Title: Bacteroides thetaiotaomicron Putative alpha-amylase (BT_4305) [Q89ZS1]

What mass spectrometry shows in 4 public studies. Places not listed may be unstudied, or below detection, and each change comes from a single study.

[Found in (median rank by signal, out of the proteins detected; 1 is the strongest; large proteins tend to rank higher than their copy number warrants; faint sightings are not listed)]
  cultured cells: rank 430 of 1900 (4 studies, 260 to 980)
  cultured cells (Bacteroides thetaiotaomicron with Agathobacter rectalis): rank 440 of 2000 (1 study)

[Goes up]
  egg-white protein vs glucose as sole carbon source — Bacteroides thetaiotaomicron VPI-5482 cultures in minimal medium — 4.8× (n=3)
  mucin vs glucose as sole carbon source — Bacteroides thetaiotaomicron VPI-5482 cultures in minimal medium — 5.7× (n=3)
  soy protein vs glucose as sole carbon source — Bacteroides thetaiotaomicron VPI-5482 cultures in minimal medium — 4.6× (n=3)
  yeast protein vs glucose as sole carbon source — Bacteroides thetaiotaomicron VPI-5482 cultures in minimal medium — 4.5× (n=3)